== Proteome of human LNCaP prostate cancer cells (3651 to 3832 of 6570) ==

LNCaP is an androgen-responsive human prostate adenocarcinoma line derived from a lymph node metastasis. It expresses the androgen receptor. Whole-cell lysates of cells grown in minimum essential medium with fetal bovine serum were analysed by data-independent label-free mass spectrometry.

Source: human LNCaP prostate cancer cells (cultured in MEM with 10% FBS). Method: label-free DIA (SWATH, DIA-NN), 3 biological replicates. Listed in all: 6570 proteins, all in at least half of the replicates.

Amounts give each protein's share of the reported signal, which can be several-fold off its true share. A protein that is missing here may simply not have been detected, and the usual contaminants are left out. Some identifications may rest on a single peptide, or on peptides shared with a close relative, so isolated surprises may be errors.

3651. Dolichyldiphosphatase 1 (DOLPP1) [Q86YN1] [30 ppm]
3652. Zinc finger protein ubi-d4 (DPF2) [Q92785] [30 ppm]
3653. Translation initiation factor IF-2, mitochondrial (MTIF2) [P46199] [30 ppm]
3654. Kanadaptin (SLC4A1AP) [Q9BWU0] [30 ppm]
3655. Unconventional myosin-Vc (MYO5C) [Q9NQX4] [29 ppm]
3656. CAP-Gly domain-containing linker protein 1 (CLIP1) [P30622] [29 ppm]
3657. Gamma-adducin (ADD3) [Q9UEY8] [29 ppm]
3658. Tripartite motif-containing protein 3 (TRIM3) [O75382] [29 ppm]
3659. Protein FRG1 (FRG1) [Q14331] [29 ppm]
3660. Integrator complex subunit 8 (INTS8) [Q75QN2] [29 ppm]
3661. Neutral cholesterol ester hydrolase 1 (NCEH1) [Q6PIU2] [29 ppm]
3662. Actin-binding protein WASF2 (WASF2) [Q9Y6W5] [29 ppm]
3663. Protein FAM210B, mitochondrial (FAM210B) [Q96KR6] [29 ppm]
3664. Selenoprotein H (SELENOH) [Q8IZQ5] [29 ppm]
3665. T-box transcription factor TBX3 (TBX3) [O15119] [29 ppm]
3666. Coiled-coil domain-containing protein 93 (CCDC93) [Q567U6] [29 ppm]
3667. Peroxisomal membrane protein PEX14 (PEX14) [O75381] [29 ppm]
3668. Lysocardiolipin acyltransferase 1 (LCLAT1) [Q6UWP7] [29 ppm]
3669. Regulator of nonsense transcripts 2 (UPF2) [Q9HAU5] [29 ppm]
3670. GPI-anchor transamidase (PIGK) [Q92643] [29 ppm]
3671. Nucleoporin NUP188 (NUP188) [Q5SRE5] [29 ppm]
3672. Protein GOLM2 (GOLM2) [Q6P4E1] [29 ppm]
3673. YEATS domain-containing protein 2 (YEATS2) [Q9ULM3] [29 ppm]
3674. Transmembrane emp24 domain-containing protein 3 (TMED3) [Q9Y3Q3] [29 ppm]
3675. RING finger protein 214 (RNF214) [Q8ND24] [29 ppm]
3676. Multiple myeloma tumor-associated protein 2 (MMTAG2) [Q9BU76] [29 ppm]
3677. Serine/threonine-protein kinase tousled-like 2 (TLK2) [Q86UE8] [29 ppm]
3678. Transmembrane protein 201 (TMEM201) [Q5SNT2] [29 ppm]
3679. Mitochondrial calcium uniporter regulator 1 (MCUR1) [Q96AQ8] [29 ppm]
3680. Calcineurin subunit B type 1 (PPP3R1) [P63098] [29 ppm]
3681. Acid sphingomyelinase-like phosphodiesterase 3b (SMPDL3B) [Q92485] [29 ppm]
3682. Metalloreductase STEAP4 (STEAP4) [Q687X5] [29 ppm, detected in 2 of 3]
3683. Coiled-coil domain-containing protein 50 (CCDC50) [Q8IVM0] [29 ppm]
3684. Protein CMSS1 (CMSS1) [Q9BQ75] [29 ppm]
3685. Solute carrier family 25 member 32 (SLC25A32) [Q9H2D1] [29 ppm]
3686. 60S ribosomal export protein NMD3 (NMD3) [Q96D46] [29 ppm]
3687. REST corepressor 3 (RCOR3) [Q9P2K3] [29 ppm]
3688. Phospholipid phosphatase 3 (PLPP3) [O14495] [29 ppm]
3689. Protein ARK2N (ARK2N) [Q96B23] [29 ppm]
3690. Mucolipin-3 (MCOLN3) [Q8TDD5] [29 ppm]
3691. Oxysterol-binding protein-related protein 9 (OSBPL9) [Q96SU4] [29 ppm]
3692. Tubulin beta-8 chain (TUBB8) [Q3ZCM7] [29 ppm]
3693. Unconventional myosin-Va (MYO5A) [Q9Y4I1] [29 ppm]
3694. Nuclease EXOG, mitochondrial (EXOG) [Q9Y2C4] [29 ppm]
3695. Interferon-induced, double-stranded RNA-activated protein kinase (EIF2AK2) [P19525] [29 ppm]
3696. Heme A synthase COX15 (COX15) [Q7KZN9] [29 ppm]
3697. Ras-related protein Rab-23 (RAB23) [Q9ULC3] [29 ppm]
3698. Protein bicaudal D homolog 2 (BICD2) [Q8TD16] [29 ppm]
3699. Dihydropyrimidinase-related protein 4 (DPYSL4) [O14531] [29 ppm]
3700. WD repeat-containing protein 7 (WDR7) [Q9Y4E6] [29 ppm]
3701. Protein FAM98C (FAM98C) [Q17RN3] [29 ppm]
3702. RUS family member 1 (RUSF1) [Q96GQ5] [29 ppm]
3703. Retinoblastoma-binding protein 5 (RBBP5) [Q15291] [29 ppm]
3704. Guanine nucleotide-binding protein-like 3-like protein (GNL3L) [Q9NVN8] [29 ppm]
3705. Oligosaccharyltransferase complex subunit OSTC (OSTC) [Q9NRP0] [29 ppm]
3706. CD276 antigen (CD276) [Q5ZPR3] [29 ppm]
3707. Band 4.1-like protein 5 (EPB41L5) [Q9HCM4] [29 ppm]
3708. PIH1 domain-containing protein 1 (PIH1D1) [Q9NWS0] [29 ppm]
3709. Serine/threonine-protein kinase Chk2 (CHEK2) [O96017] [29 ppm]
3710. Activity-dependent neuroprotector homeobox protein (ADNP) [Q9H2P0] [29 ppm]
3711. Signal-transducing adaptor protein 2 (STAP2) [Q9UGK3] [29 ppm]
3712. Deoxyguanosine kinase, mitochondrial (DGUOK) [Q16854] [29 ppm]
3713. Syntaxin-binding protein 2 (STXBP2) [Q15833] [29 ppm]
3714. Myotubularin-related protein 9 (MTMR9) [Q96QG7] [29 ppm]
3715. Tetratricopeptide repeat protein 9C (TTC9C) [Q8N5M4] [29 ppm]
3716. Nucleolar transcription factor 1 (UBTF) [P17480] [29 ppm]
3717. Myosin phosphatase Rho-interacting protein (MPRIP) [Q6WCQ1] [29 ppm]
3718. Exonuclease 3'-5' domain-containing protein 2 (EXD2) [Q9NVH0] [29 ppm]
3719. AP-1 complex subunit gamma-like 2 (AP1G2) [O75843] [29 ppm]
3720. GTPase-activating protein and VPS9 domain-containing protein 1 (GAPVD1) [Q14C86] [29 ppm]
3721. Histone RNA hairpin-binding protein (SLBP) [Q14493] [29 ppm]
3722. Methyl-CpG-binding domain protein 3 (MBD3) [O95983] [29 ppm]
3723. SCY1-like protein 2 (SCYL2) [Q6P3W7] [29 ppm]
3724. DnaJ homolog subfamily C member 17 (DNAJC17) [Q9NVM6] [28 ppm]
3725. E3 ubiquitin-protein ligase UBR1 (UBR1) [Q8IWV7] [28 ppm]
3726. Dedicator of cytokinesis protein 1 (DOCK1) [Q14185] [28 ppm]
3727. Prolyl 4-hydroxylase subunit alpha-2 (P4HA2) [O15460] [28 ppm]
3728. Serpin H1 (SERPINH1) [P50454] [28 ppm]
3729. EEF1A lysine methyltransferase 4 (EEF1AKMT4) [P0DPD7] [28 ppm]
3730. Peroxisomal membrane protein 2 (PXMP2) [Q9NR77] [28 ppm]
3731. Antigen peptide transporter 1 (TAP1) [Q03518] [28 ppm]
3732. Soluble lamin-associated protein of 75 kDa (FAM169A) [Q9Y6X4] [28 ppm]
3733. CCR4-NOT transcription complex subunit 7 (CNOT7) [Q9UIV1] [28 ppm]
3734. Presenilin-associated rhomboid-like protein, mitochondrial (PARL) [Q9H300] [28 ppm]
3735. Zinc finger MIZ domain-containing protein 2 (ZMIZ2) [Q8NF64] [28 ppm]
3736. Ubiquitin carboxyl-terminal hydrolase 24 (USP24) [Q9UPU5] [28 ppm]
3737. Thioredoxin, mitochondrial (TXN2) [Q99757] [28 ppm]
3738. Sin3 histone deacetylase corepressor complex component SDS3 (SUDS3) [Q9H7L9] [28 ppm]
3739. Cytosolic 5'-nucleotidase 3A (NT5C3A) [Q9H0P0] [28 ppm]
3740. Galectin-3-binding protein (LGALS3BP) [Q08380] [28 ppm]
3741. Syntaxin-binding protein 1 (STXBP1) [P61764] [28 ppm]
3742. Acidic fibroblast growth factor intracellular-binding protein (FIBP) [O43427] [28 ppm]
3743. Beta-1,3-galactosyl-O-glycosyl-glycoprotein beta-1,6-N-acetylglucosaminyltransferase (GCNT1) [Q02742] [28 ppm]
3744. Pre-mRNA-splicing factor ISY1 homolog (ISY1) [Q9ULR0] [28 ppm]
3745. Integrator complex subunit 5 (INTS5) [Q6P9B9] [28 ppm]
3746. Adenylyltransferase and sulfurtransferase MOCS3 (MOCS3) [O95396] [28 ppm]
3747. Electrogenic sodium bicarbonate cotransporter 1 (SLC4A4) [Q9Y6R1] [28 ppm]
3748. Protein PML (PML) [P29590] [28 ppm]
3749. Zinc finger CCCH domain-containing protein 11A (ZC3H11A) [O75152] [28 ppm]
3750. Hydroxymethylglutaryl-CoA synthase, cytoplasmic (HMGCS1) [Q01581] [28 ppm]
3751. UbiA prenyltransferase domain-containing protein 1 (UBIAD1) [Q9Y5Z9] [28 ppm]
3752. Sperm-associated antigen 7 (SPAG7) [O75391] [28 ppm]
3753. S1 RNA-binding domain-containing protein 1 (SRBD1) [Q8N5C6] [28 ppm]
3754. RNA binding protein fox-1 homolog 2 (RBFOX2) [O43251] [28 ppm]
3755. ATP-dependent RNA helicase DDX51 (DDX51) [Q8N8A6] [28 ppm]
3756. Tubulin-specific chaperone E (TBCE) [Q15813] [28 ppm]
3757. Microtubule-associated protein 2 (MAP2) [P11137] [28 ppm]
3758. Methionyl-tRNA formyltransferase, mitochondrial (MTFMT) [Q96DP5] [28 ppm]
3759. Plakophilin-4 (PKP4) [Q99569] [28 ppm]
3760. Unconventional myosin-XVIIIa (MYO18A) [Q92614] [28 ppm]
3761. Chromobox protein homolog 6 (CBX6) [O95503] [28 ppm]
3762. DNA-directed RNA polymerase II subunit RPB3 (POLR2C) [P19387] [28 ppm]
3763. WASH complex subunit 4 (WASHC4) [Q2M389] [28 ppm]
3764. Serine palmitoyltransferase 2 (SPTLC2) [O15270] [28 ppm]
3765. Lysophospholipase D GDPD1 (GDPD1) [Q8N9F7] [28 ppm]
3766. Phosphatidylinositol 4-kinase alpha (PI4KA) [P42356] [28 ppm]
3767. mRNA (2'-O-methyladenosine-N(6)-)-methyltransferase (PCIF1) [Q9H4Z3] [28 ppm]
3768. Exportin-5 (XPO5) [Q9HAV4] [28 ppm]
3769. Disks large homolog 3 (DLG3) [Q92796] [28 ppm]
3770. TBC1 domain family member 4 (TBC1D4) [O60343] [28 ppm]
3771. Amyloid-beta precursor protein (APP) [P05067] [28 ppm]
3772. Zinc finger CCCH-type with G patch domain-containing protein (ZGPAT) [Q8N5A5] [28 ppm]
3773. Protein transport protein Sec61 subunit gamma (SEC61G) [P60059] [28 ppm]
3774. F-box only protein 4 (FBXO4) [Q9UKT5] [28 ppm]
3775. Protein SAAL1 (SAAL1) [Q96ER3] [28 ppm]
3776. Essential MCU regulator, mitochondrial (SMDT1) [Q9H4I9] [28 ppm]
3777. Protein SYS1 homolog (SYS1) [Q8N2H4] [28 ppm]
3778. Inhibitor of nuclear factor kappa-B kinase-interacting protein (IKBIP) [Q70UQ0] [28 ppm]
3779. Alpha-parvin (PARVA) [Q9NVD7] [28 ppm]
3780. Cell division cycle protein 16 homolog (CDC16) [Q13042] [28 ppm]
3781. Mothers against decapentaplegic homolog 4 (SMAD4) [Q13485] [28 ppm]
3782. tRNA (uracil-5-)-methyltransferase homolog A (TRMT2A) [Q8IZ69] [28 ppm]
3783. Leucine-rich repeat-containing protein 57 (LRRC57) [Q8N9N7] [28 ppm]
3784. SPATS2-like protein (SPATS2L) [Q9NUQ6] [28 ppm, detected in 2 of 3]
3785. NEDD8 ultimate buster 1 (NUB1) [Q9Y5A7] [28 ppm]
3786. Rhophilin-2 (RHPN2) [Q8IUC4] [27 ppm]
3787. Galactosylgalactosylxylosylprotein 3-beta-glucuronosyltransferase 3 (B3GAT3) [O94766] [27 ppm]
3788. Ribosome assembly protein METTL17, mitochondrial (METTL17) [Q9H7H0] [27 ppm]
3789. Probable ATP-dependent RNA helicase DHX40 (DHX40) [Q8IX18] [27 ppm]
3790. Angio-associated migratory cell protein (AAMP) [Q13685] [27 ppm]
3791. Arylsulfatase B (ARSB) [P15848] [27 ppm]
3792. General transcription and DNA repair factor IIH helicase subunit XPD (ERCC2) [P18074] [27 ppm]
3793. Single Ig IL-1-related receptor (SIGIRR) [Q6IA17] [27 ppm]
3794. 5'-AMP-activated protein kinase subunit gamma-1 (PRKAG1) [P54619] [27 ppm]
3795. ER membrane protein complex subunit 10 (EMC10) [Q5UCC4] [27 ppm]
3796. A-kinase anchor protein 17A (AKAP17A) [Q02040] [27 ppm]
3797. DNA replication complex GINS protein SLD5 (GINS4) [Q9BRT9] [27 ppm]
3798. Deoxyribonuclease TATDN3 (TATDN3) [Q17R31] [27 ppm]
3799. Ubiquitin-conjugating enzyme E2 Q1 (UBE2Q1) [Q7Z7E8] [27 ppm]
3800. WD repeat domain phosphoinositide-interacting protein 2 (WIPI2) [Q9Y4P8] [27 ppm]
3801. tRNA N(3)-cytidine methyltransferase METTL2B (METTL2B) [Q6P1Q9] [27 ppm]
3802. Cystatin-C (CST3) [P01034] [27 ppm]
3803. POC1 centriolar protein homolog B (POC1B) [Q8TC44] [27 ppm]
3804. Thioredoxin reductase-like selenoprotein T (SELENOT) [P62341] [27 ppm]
3805. Arf-GAP with coiled-coil, ANK repeat and PH domain-containing protein 2 (ACAP2) [Q15057] [27 ppm]
3806. Centrosomal protein of 170 kDa (CEP170) [Q5SW79] [27 ppm]
3807. tRNA-dihydrouridine(20) synthase [NAD(P)+]-like (DUS2) [Q9NX74] [27 ppm]
3808. Huntingtin-interacting protein 1 (HIP1) [O00291] [27 ppm]
3809. Mitochondrial pyruvate carrier 1 (MPC1) [Q9Y5U8] [27 ppm]
3810. Integrator complex assembly factor BRAT1 (BRAT1) [Q6PJG6] [27 ppm]
3811. Ganglioside-induced differentiation-associated protein 2 (GDAP2) [Q9NXN4] [27 ppm]
3812. 2-(3-amino-3-carboxypropyl)histidine synthase subunit 1 (DPH1) [Q9BZG8] [27 ppm]
3813. Tumor necrosis factor receptor type 1-associated DEATH domain protein (TRADD) [Q15628] [27 ppm]
3814. Nectin-2 (NECTIN2) [Q92692] [27 ppm]
3815. Chromobox protein homolog 1 (CBX1) [P83916] [27 ppm]
3816. Erlin-1 (ERLIN1) [O75477] [27 ppm]
3817. Nitric oxide-associated protein 1 (NOA1) [Q8NC60] [27 ppm]
3818. Amyloid beta precursor protein binding family B member 2 (APBB2) [Q92870] [27 ppm]
3819. Mitochondrial enolase superfamily member 1 (ENOSF1) [Q7L5Y1] [27 ppm]
3820. Ceramide transfer protein (CERT1) [Q9Y5P4] [27 ppm]
3821. Telomere length regulation protein TEL2 homolog (TELO2) [Q9Y4R8] [27 ppm]
3822. Dihydroxyacetone phosphate acyltransferase (GNPAT) [O15228] [27 ppm]
3823. Ubiquitin carboxyl-terminal hydrolase 8 (USP8) [P40818] [27 ppm]
3824. Class A basic helix-loop-helix protein 15 (BHLHA15) [Q7RTS1] [27 ppm]
3825. Exocyst complex component 3 (EXOC3) [O60645] [27 ppm]
3826. Epsin-2 (EPN2) [O95208] [27 ppm]
3827. Glycerol kinase (GK) [P32189] [27 ppm]
3828. Glutamyl-tRNA(Gln) amidotransferase subunit C, mitochondrial (GATC) [O43716] [27 ppm]
3829. Set1/Ash2 histone methyltransferase complex subunit ASH2 (ASH2L) [Q9UBL3] [27 ppm]
3830. Kinetochore-associated protein 1 (KNTC1) [P50748] [27 ppm]
3831. Vesicle transport protein USE1 (USE1) [Q9NZ43] [27 ppm]
3832. Transcription termination factor 1, mitochondrial (MTERF1) [Q99551] [27 ppm]